== Saccharomyces cerevisiae Protein MSS18 (MSS18) ==

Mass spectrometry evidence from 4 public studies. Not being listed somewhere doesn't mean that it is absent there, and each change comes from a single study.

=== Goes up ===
wild-type Saccharomyces cerevisiae cells grown in SCD medium; tunicamycin (4 h) vs untreated: 1.5x (n=4)
wild-type Saccharomyces cerevisiae cells grown in SCD medium; rpn4 deletion vs wild type, both untreated: 1.5x (n=4)
whole cells of Saccharomyces cerevisiae strain BY4741; oleate vs glucose as carbon source: 1.9x (n=4)

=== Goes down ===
Saccharomyces cerevisiae cells; 2 h recovery vs YPE growth, wild type: 1.6x (n=3)

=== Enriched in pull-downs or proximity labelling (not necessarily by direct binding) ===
streptavidin pull-downs of desthiobiotin-labeled proteins from Saccharomyces cerevisiae cells; DestniID-Odc1 proximity labeling vs empty-vector control: quantified only in DestniID-Odc1 (n=3)